BAR/IMD domain-containing adapter protein 2-like 1 (BAIAP2L1), Homo sapiens [Q9UHR4] (entries 1 to 291 of 583)

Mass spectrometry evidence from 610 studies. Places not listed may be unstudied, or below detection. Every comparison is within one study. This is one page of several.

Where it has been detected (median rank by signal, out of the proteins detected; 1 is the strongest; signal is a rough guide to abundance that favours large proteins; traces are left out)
- AsPC-1 cells [no. 230 of 4000 (3 studies, 190 to 400)]
- OE33 cells [no. 440 of 4600 (2 studies, 390 to 480)]
- Hep3B2.1-7 cells [no. 550 of 6600 (1 study)]
- HCCLM3 cells [no. 740 of 5800 (1 study)]
- SNU-423 cells [no. 790 of 6600 (1 study)]
- SNU-C5 cells (Homo sapiens with Escherichia coli) [no. 1000 of 9100 (1 study)]
- NCI-H1568 cells [no. 920 of 7200 (1 study)]
- HFFF2 cells (Homo sapiens with Human betaherpesvirus 5) [no. 900 of 6800 (1 study)]
- pancreatic cancer cell lines [no. 660 of 3500 (1 study)]
- urothelial cells (Homo sapiens with BK polyomavirus) [no. 980 of 7500 (1 study)]
- A549 cells (Homo sapiens with Simian adenovirus Y25 with Severe acute respiratory syndrome coronavirus 2) [no. 910 of 6400 (1 study)]
- KM12L4a cells [no. 850 of 5600 (1 study)]
- SNU-C5 cells [no. 1000 of 8000 (1 study)]
- urothelial cells [no. 1000 of 7500 (1 study)]
- A549-hACE2 cells (Homo sapiens with Severe acute respiratory syndrome coronavirus 2) [no. 970 of 6700 (1 study)]
- RC-K8 cells [no. 1100 of 7800 (1 study)]
- cultured breast cell line [no. 1000 of 6900 (1 study)]
- ABC-1 cells [no. 700 of 3300 (1 study)]
- A549-hACE2 cells [no. 1000 of 6700 (1 study)]
- intestinal epithelial cell monolayers [no. 930 of 5500 (1 study)]
- HPAF-II cells [no. 780 of 3800 (2 studies, 770 to 790)]
- bronchial epithelial cells (Homo sapiens with Severe acute respiratory syndrome-related coronavirus) [no. 940 of 5400 (1 study)]
- Huh7 cells (Homo sapiens with MERS coronavirus) [no. 1100 of 6900 (1 study)]
- bronchial epithelial cells (Homo sapiens with Severe acute respiratory syndrome coronavirus 2) [no. 950 of 5400 (1 study)]
- K029A cells [no. 1100 of 6600 (1 study)]
- Huh7 cells (Homo sapiens with SARS coronavirus) [no. 1100 of 6500 (1 study)]
- EBC-1 cells [no. 1000 of 5000 (2 studies, 650 to 1400)]
- RERF-LC-KJ cells [no. 830 of 3300 (1 study)]
- 3D intestinal model [no. 490 of 1100 (1 study)]
- exocrine pancreas parenchyma [no. 1100 of 5900 (1 study)]
- LS1034 cells [no. 1300 of 7900 (1 study)]
- MDA-MB-468 cells [no. 1200 of 6200 (4 studies, 970 to 2700)]
- SK-BR-3 cells [no. 1200 of 5700 (2 studies, 720 to 1600)]
- 451Lu cells [no. 980 of 4000 (1 study)]
- Panc-1 cells [no. 1200 of 5600 (8 studies, middle half 990 to 1400)]
- urothelial tumoroids [no. 980 of 3800 (1 study)]
- Calu-3 cells (Homo sapiens with Severe acute respiratory syndrome coronavirus 2) [no. 1400 of 7400 (4 studies, 880 to 2400)]
- esophagus [no. 1200 of 5800 (3 studies, 250 to 2300)]
- A549 cells (Homo sapiens with Severe acute respiratory syndrome coronavirus 2) [no. 1000 of 4100 (4 studies, 830 to 1300)]
- AGS cells [no. 1200 of 5300 (3 studies, 1100 to 3100)]
- LS180 cells [no. 1700 of 11000 (1 study)]
- SU.86.86 cells [no. 1500 of 7900 (1 study)]
- A-498 cells [no. 1200 of 5300 (2 studies, 750 to 1700)]
- gastric cancer cell lines [no. 1500 of 7500 (1 study)]
- SUIT-2.028 cells [no. 710 of 1700 (1 study)]
- LNCaP AI cells [no. 1400 of 6700 (1 study)]
- colon goblet cells [no. 1400 of 6800 (1 study)]
- KM12 cells [no. 1300 of 5500 (2 studies)]
- NCI-H23 cells [no. 1300 of 5400 (2 studies, 1100 to 1500)]
- low-grade serous ovarian carcinoma cell lines [no. 1300 of 5500 (1 study)]
- H441 cells [no. 1500 of 7600 (3 studies, 240 to 1800)]
- BxPC-3 cells [no. 1000 of 3300 (3 studies, 1000 to 1500)]
- 3D intestinal model (Homo sapiens with Entamoeba histolytica) [no. 630 of 1200 (1 study)]
- MKN45 cells [no. 900 of 2400 (1 study)]
- bronchial epithelial cells [no. 1100 of 3700 (3 studies, 770 to 1700)]
- A549 cells (Homo sapiens with Influenza A virus) [no. 1500 of 7100 (4 studies, 1300 to 3900)]
- Ishikawa cells [no. 1500 of 6800 (1 study)]
- colorectal cancer organoids [no. 1500 of 6200 (3 studies, 1300 to 2500)]
- SK-MEL-28 cells [no. 1600 of 7000 (2 studies, 1100 to 2000)]
- pancreatic islets [no. 1300 of 4700 (1 study)]
- KM12SM cells [no. 1600 of 6700 (1 study)]
- nasal epithelium ALI culture [no. 1300 of 4300 (1 study)]
- HPAC cells [no. 950 of 2400 (3 studies, 920 to 1200)]
- Merkel cell carcinoma xenograft tumor (Homo sapiens with Mus musculus) [no. 2000 of 11000 (1 study)]
- SeAx cells [no. 1100 of 3500 (1 study)]
- luminal progenitor cells [no. 1500 of 5800 (1 study)]
- oocytes [no. 850 of 1900 (1 study)]
- HaCaT cells (Homo sapiens with Human alphaherpesvirus 1) [no. 1500 of 5800 (1 study)]
- enteroids [no. 1600 of 6300 (1 study)]
- H1299 cells [no. 1700 of 7300 (3 studies, 1300 to 2000)]
- SW480 cells [no. 1700 of 7400 (6 studies, 1100 to 2100)]
- MKN cells [no. 940 of 2200 (1 study)]
- OV81.2 cells [no. 1700 of 7200 (1 study)]
- HT-29 cells [no. 1700 of 7100 (6 studies, 580 to 2900)]
- Huh7 cells (Homo sapiens with Severe acute respiratory syndrome coronavirus 2) [no. 1600 of 5900 (2 studies, 760 to 2300)]
- transplanted colon organoids [no. 1400 of 4700 (1 study)]
- urothelial tumor cells [no. 1200 of 3700 (1 study)]
- proximal tubular epithelial cells [no. 1700 of 6400 (1 study)]
- nasal epithelium ALI culture (Homo sapiens with Severe acute respiratory syndrome coronavirus 2) [no. 1400 of 4300 (1 study)]
- NCI-H2030 cells [no. 1600 of 5600 (2 studies, 1200 to 2000)]
- Huh1 cells [no. 1600 of 5900 (2 studies, 1500 to 1700)]
- BT-20 cells [no. 1600 of 6000 (2 studies, 950 to 2300)]
- mammary xenograft tumor (Homo sapiens with Mus musculus) [no. 1900 of 8100 (1 study)]
- Caco-2 cells [no. 1600 of 5700 (4 studies, 990 to 3300)]
- cultured cancer cells [no. 1900 of 8300 (1 study)]
- A549 cells [no. 1700 of 6300 (26 studies, middle half 1200 to 2200)]
- Caco-2 cells (Homo sapiens with Severe acute respiratory syndrome coronavirus 2) [no. 1500 of 5100 (4 studies, 1200 to 2100)]
- SiHa cells (Homo sapiens with Human papillomavirus type 16) [no. 1400 of 3900 (1 study)]
- KYSE-270 cells [no. 2000 of 8300 (1 study)]
- A549-ACE2 cells (Homo sapiens with Severe acute respiratory syndrome coronavirus 2) [no. 1700 of 5700 (3 studies, 630 to 2500)]
- MCF7 and T47D cells [no. 1900 of 7400 (1 study)]
- HCT116 cells [no. 1700 of 6000 (25 studies, middle half 1400 to 2300)]
- PANC-1 and stellate cell co-culture [no. 1000 of 2200 (1 study)]
- kidney tubular epithelial cells [no. 2100 of 9200 (1 study)]
- A549-ACE2 cells (Homo sapiens with Severe acute respiratory syndrome-related coronavirus) [no. 1700 of 5700 (1 study)]
- PEO1 cells [no. 1800 of 6300 (1 study)]
- NCI-H1975 cells [no. 1700 of 5500 (2 studies, 1000 to 2300)]
- HaCaT cells [no. 1900 of 7100 (4 studies, 1500 to 3800)]
- A549-ACE2 cells [no. 1700 of 5700 (3 studies, 740 to 2500)]
- HUVEC-CS cells [no. 1800 of 5900 (1 study)]
- SCaBER cells [no. 1700 of 5400 (1 study)]
- A549 cells (Homo sapiens with Human adenovirus C serotype 5) [no. 1700 of 5600 (1 study)]
- SW480 and SW620 cells [no. 1400 of 3700 (1 study)]
- NUGC-4 cells [no. 1100 of 2300 (1 study)]
- SCC61 cells [no. 1300 of 3300 (1 study)]
- bronchoalveolar lavage fluid [no. 1000 of 2000 (1 study)]
- Calu-3 cells [no. 2000 of 7400 (2 studies, 1600 to 2500)]
- BeWo b30 cells [no. 1500 of 4000 (1 study)]
- keratinocytes [no. 1500 of 4200 (5 studies, 760 to 2300)]
- N/TERT keratinocytes [no. 1600 of 4700 (1 study)]
- Huh7 cells [no. 2000 of 7300 (10 studies, middle half 1300 to 2400)]
- A431 cells [no. 2100 of 7900 (3 studies, 1200 to 2800)]
- liver spheroids [no. 1900 of 5900 (1 study)]
- HMC3 cells [no. 2200 of 8100 (2 studies, 1700 to 2700)]
- metastatic pancreatic ductal adenocarcinoma tumor [no. 2100 of 7000 (1 study)]
- lung [no. 2300 of 8800 (3 studies, 1400 to 4000)]
- COR-L24 cells [no. 2300 of 8500 (1 study)]
- prostate cancer organoids [no. 2100 of 7100 (1 study)]
- pancreatic stroma [no. 1800 of 5300 (1 study)]
- mesenchymal stem cells [no. 2200 of 7500 (1 study)]
- bile [no. 1100 of 2000 (2 studies, 1100 to 1200)]
- OVCAR-3 cells [no. 2400 of 8700 (2 studies, 1700 to 3000)]
- blastocyst [no. 1900 of 5800 (1 study)]
- induced hepatocytes [no. 2000 of 5900 (1 study)]
- cancer cell lines [no. 2100 of 6900 (2 studies, 1700 to 2500)]
- HFFF-TERT fibroblasts (Homo sapiens with Human betaherpesvirus 5) [no. 2100 of 7000 (2 studies, 1600 to 2700)]
- colon cancer cells [no. 2000 of 6100 (1 study)]
- germinal vesicle oocytes [no. 2000 of 6000 (1 study)]
- placenta barrier model [no. 2200 of 7000 (1 study)]
- N/TERT-1 keratinocytes [no. 2200 of 6900 (1 study)]
- epithelial cells [no. 1400 of 2900 (1 study)]
- VL-17A cells [no. 2100 of 6100 (1 study)]
- hepatocyte spheroids [no. 1500 of 3100 (1 study)]
- MCF10A cells [no. 2200 of 6800 (6 studies, 1100 to 3800)]
- QBI-293 cells [no. 2200 of 7000 (1 study)]
- urine [no. 1200 of 2000 (1 study)]
- A431/CCKBR cells [no. 1600 of 3500 (1 study)]
- renal proximal tubular epithelial cells [no. 2300 of 7500 (1 study)]
- Capan-2 cells [no. 1300 of 2400 (3 studies, 1100 to 1600)]
- intestinal organoid monolayers (Homo sapiens with microbial community) [no. 2200 of 6300 (1 study)]
- NUGC cells [no. 1300 of 2200 (1 study)]
- limbal epithelial stem cells [no. 1700 of 4100 (1 study)]
- osteosarcoma cells [no. 2300 of 7100 (1 study)]
- renal proximal tubular epithelial cells (Homo sapiens with BK polyomavirus) [no. 2400 of 7500 (1 study)]
- MEL202 R625G-DEG cells [no. 2400 of 7900 (1 study)]
- KM12C cells [no. 2300 of 6800 (1 study)]
- honeycomb cyst airway [no. 1600 of 3500 (1 study)]
- Flp-In T-REx 293 cells [no. 2500 of 8300 (1 study)]
- VCaP cells [no. 2200 of 6300 (2 studies, 1700 to 2700)]
- MDA-MB-231-LM2 cells [no. 2100 of 5600 (1 study)]
- H1975 cells [no. 1500 of 3000 (1 study)]
- LM2 cells [no. 2400 of 7400 (1 study)]
- pancreatic tumor epithelium [no. 1600 of 3200 (1 study)]
- embryoid bodies [no. 2400 of 7200 (1 study)]
- H1688 cells [no. 1300 of 2200 (1 study)]
- HBEC3-KT cells [no. 1900 of 4600 (1 study)]
- OKF6/TERT1 cells [no. 1800 of 4100 (1 study)]
- glioma stem cells [no. 2600 of 8500 (2 studies, 540 to 4800)]
- mammary epithelial and breast cancer cell lines [no. 1900 of 4300 (1 study)]
- ARPE-19 cells [no. 2600 of 8300 (1 study)]
- SCC13 cells [no. 1900 of 4400 (1 study)]
- HK-2 cells (Homo sapiens with Severe acute respiratory syndrome coronavirus 2) [no. 1900 of 4300 (1 study)]
- SD-1 cells [no. 2200 of 5700 (1 study)]
- NCI-H1650 cells [no. 1700 of 3300 (1 study)]
- T2 cells [no. 2000 of 4700 (1 study)]
- ovarian clear cell carcinoma cells [no. 2300 of 6100 (1 study)]
- organotypic epidermis [no. 2400 of 6700 (1 study)]
- U2OS cells [no. 2400 of 6500 (14 studies, middle half 2000 to 3100)]
- skin organoid epidermis [no. 2500 of 7100 (1 study)]
- CaOV3 cells [no. 2100 of 5000 (1 study)]
- patient-derived tumoroids [no. 2400 of 6600 (1 study)]
- Flp-In 293 cells [no. 2600 of 7700 (1 study)]
- OECM-1 cells [no. 2400 of 6700 (1 study)]
- 22Rv1 cells [no. 2400 of 6300 (4 studies, 1000 to 4400)]
- pancreatic duct-like organoids [no. 2100 of 5200 (2 studies, 1700 to 2600)]
- pancreatic cancer cells [no. 2500 of 7000 (2 studies, 1300 to 3700)]
- colon organoids [no. 2200 of 5400 (2 studies, 2000 to 2300)]
- A549 cells (Homo sapiens with Influenza B virus) [no. 2200 of 5300 (1 study)]
- DU145 cells [no. 2400 of 6200 (2 studies)]
- NT2 cells [no. 2400 of 6100 (2 studies, 1300 to 3400)]
- liver metastasis [no. 2600 of 7000 (1 study)]
- HFFF2 cells [no. 2500 of 6700 (1 study)]
- SQ20B cells [no. 1800 of 3200 (1 study)]
- JHOC-5 cells [no. 2600 of 6900 (2 studies, 2000 to 3200)]
- LM3 cells [no. 2300 of 5300 (1 study)]
- T47D cells [no. 2300 of 5600 (5 studies, 1600 to 3700)]
- prostate cancer cells [no. 2900 of 8400 (2 studies, 2500 to 3200)]
- CFPAC-1 cells [no. 1500 of 2300 (1 study)]
- HPNE cells [no. 2200 of 4900 (1 study)]
- OV231 cells [no. 2700 of 7200 (1 study)]
- NIH:OVCAR-3 cells [no. 2200 of 4900 (1 study)]
- T-REx-293 cells [no. 2700 of 7100 (2 studies, 2600 to 2800)]
- 2-cell embryo [no. 2500 of 6100 (1 study)]
- QH cells [no. 1900 of 3500 (1 study)]
- OVCAR-8 cells [no. 2600 of 6300 (2 studies, 1600 to 3600)]
- DLD-1 cells [no. 2100 of 4200 (8 studies, middle half 1900 to 2700)]
- HEK293A cells [no. 2200 of 4400 (1 study)]
- SW620 cells [no. 2800 of 6800 (3 studies, 2000 to 4300)]
- MFM223 and MDA-MB-231 cells [no. 2800 of 6900 (1 study)]
- OE19 cells [no. 1900 of 3200 (1 study)]
- 293T cells (Homo sapiens with Severe acute respiratory syndrome coronavirus 2) [no. 3000 of 7600 (1 study)]
- RKO cells [no. 2700 of 6100 (6 studies, 1300 to 3500)]
- PSN1 cells [no. 3200 of 8900 (1 study)]
- trophoblast stem cells [no. 2500 of 5200 (2 studies, 2200 to 2700)]
- HCT-15 cells [no. 2600 of 5900 (2 studies, 2300 to 3000)]
- MCF-7 cells [no. 2800 of 6600 (13 studies, middle half 2100 to 3200)]
- SW1463 cells [no. 3200 of 8600 (1 study)]
- HLE-B3 cells [no. 2400 of 4600 (1 study)]
- 293T cells [no. 3000 of 7600 (1 study)]
- liver [no. 2600 of 5600 (5 studies, 2500 to 4100)]
- fibroblasts (Homo sapiens with human cytomegalovirus) [no. 2800 of 6600 (1 study)]
- podocytes [no. 1900 of 2900 (1 study)]
- fibroblasts (Homo sapiens with Human betaherpesvirus 5) [no. 2900 of 6900 (1 study)]
- Hs 578T cells [no. 2600 of 5500 (1 study)]
- SKOV3-IP1 cells [no. 2800 of 6300 (1 study)]
- bladder cancer cell lines [no. 2500 of 4900 (1 study)]
- U-87 MG cells [no. 3000 of 7400 (1 study)]
- trophectoderm-like cells [no. 3300 of 8600 (1 study)]
- LNCaP cells [no. 2800 of 6000 (5 studies, 1700 to 3900)]
- prostate tumor orthograft (Homo sapiens with Mus musculus) [no. 1800 of 2700 (1 study)]
- NCI-H292 cells [no. 2800 of 6000 (1 study)]
- T24 cells [no. 3200 of 7700 (2 studies, 1900 to 4400)]
- HEK293 cells [no. 3000 of 6800 (36 studies, middle half 2400 to 3600)]
- H4 neuroglioma cells [no. 2100 of 3500 (1 study)]
- HEK293T cells [no. 2800 of 5800 (34 studies, middle half 2200 to 3500)]
- epidermis of skin equivalent [no. 2200 of 3700 (1 study)]
- MDA-MB-231 cells [no. 2800 of 5900 (15 studies, middle half 2500 to 3400)]
- GP2d cells [no. 2900 of 6200 (1 study)]
- MM.1S cells [no. 2900 of 6100 (6 studies, 1000 to 3700)]
- bile duct [no. 2500 of 4600 (1 study)]
- HEK293T cells (Homo sapiens with Severe acute respiratory syndrome coronavirus 2) [no. 2700 of 5200 (1 study)]
- induced pluripotent stem cells [no. 3300 of 7800 (11 studies, middle half 2800 to 3800)]
- MRC-5 cells [no. 2900 of 5900 (1 study)]
- colon [no. 2500 of 4600 (4 studies, 1800 to 2600)]
- LPS141 cells [no. 3100 of 6600 (1 study)]
- bone marrow mesenchymal stem cells [no. 3200 of 7100 (1 study)]
- SK-MEL-2 cells [no. 3100 of 6600 (1 study)]
- MRC-5 cells (Homo sapiens with Simian adenovirus Y25 with Severe acute respiratory syndrome coronavirus 2) [no. 2900 of 5900 (1 study)]
- embryonic stem cells [no. 3200 of 7200 (5 studies, 2400 to 4500)]
- OVSAHO cells [no. 2700 of 5000 (1 study)]
- K562 cells [no. 3200 of 6900 (17 studies, middle half 2000 to 3600)]
- HFFF-TERT fibroblasts (Homo sapiens with Vaccinia virus) [no. 3200 of 6900 (2 studies, 3000 to 3400)]
- D283 Med cells [no. 3800 of 9600 (1 study)]
- RCC4 cells [no. 3100 of 6300 (1 study)]
- tumor [no. 3100 of 6200 (1 study)]
- HEK293 Flp-In cells [no. 3600 of 8400 (1 study)]
- breast [no. 3000 of 5900 (1 study)]
- H9 embryonic stem cells [no. 2600 of 4600 (1 study)]
- DKFZ-BT40 cells [no. 3000 of 5600 (1 study)]
- pancreatic tumor [no. 3600 of 8200 (2 studies, 2300 to 4900)]
- stem cell-derived cerebral organoids [no. 3000 of 5600 (1 study)]
- lung tumor [no. 3200 of 6600 (3 studies, 3100 to 3800)]
- jejunal enteroids [no. 3300 of 6700 (1 study)]
- DAOY cells [no. 3100 of 5900 (2 studies)]
- skin [no. 2800 of 4800 (1 study)]
- cervical squamous cell carcinoma cells [no. 3200 of 6300 (1 study)]
- HFFF-TERT fibroblasts [no. 3400 of 6900 (2 studies, 3300 to 3400)]
- primary hepatocytes [no. 3000 of 5400 (2 studies, 2900 to 3100)]
- lentoid bodies [no. 3800 of 8700 (1 study)]
- colorectal adenoma [no. 3000 of 5200 (2 studies, 2600 to 3300)]
- GAMG cells [no. 3400 of 7000 (2 studies, 2800 to 4000)]
- IGROV1 cells [no. 2900 of 5200 (1 study)]
- SK-OV-3 cells [no. 2600 of 3900 (1 study)]
- ovarian tumor [no. 3700 of 8100 (2 studies, 3600 to 3800)]
- pancreas [no. 3300 of 6200 (1 study)]
- jejunal enterocytes [no. 3300 of 6200 (1 study)]
- BT-474 cells [no. 3200 of 6100 (3 studies, 1200 to 3900)]
- A375 cells [no. 3200 of 6000 (9 studies, middle half 2900 to 3600)]
- articular chondrocytes [no. 3500 of 7200 (1 study)]
- 1321N1 cells [no. 4400 of 11000 (1 study)]
- dermal fibroblasts [no. 3200 of 5900 (1 study)]
- BT40 cells [no. 2900 of 4600 (1 study)]
- colon mucosa [no. 3000 of 4900 (1 study)]
- WaGa cells (Homo sapiens with Merkel cell polyomavirus) [no. 2700 of 4000 (1 study)]
- giant cell tumor of bone cells [no. 3600 of 7000 (1 study)]
- fibroblasts [no. 3600 of 7000 (2 studies, 3300 to 3900)]
- HAP1 cells [no. 3700 of 7100 (9 studies, middle half 3200 to 4100)]
- HT-1080 cells [no. 3900 of 8200 (3 studies, 1300 to 4600)]
- soleus muscle [no. 3300 of 5800 (1 study)]
- LS174T cells [no. 3400 of 6000 (1 study)]
- NT2-D1 cells [no. 3100 of 4800 (1 study)]
- colorectal tumor [no. 3500 of 6100 (3 studies, 1900 to 3700)]
- iPSC-derived cardiomyocytes [no. 4100 of 8600 (2 studies, 1800 to 6400)]
- HepG2 cells [no. 3900 of 7500 (12 studies, middle half 3200 to 4700)]
- 143B cells [no. 3000 of 4500 (1 study)]
- SUM159PT cells [no. 3400 of 5600 (5 studies, 1600 to 3500)]
- EGI-1 cells [no. 3500 of 5800 (1 study)]
- SH-SY5Y cells [no. 4400 of 9400 (3 studies, 4000 to 5800)]
- fibroblasts (Homo sapiens with Murine respirovirus) [no. 3900 of 7300 (1 study)]
- jejunal mucosa [no. 3700 of 6400 (1 study)]
- PC-3 cells [no. 3900 of 7200 (6 studies, 1800 to 5100)]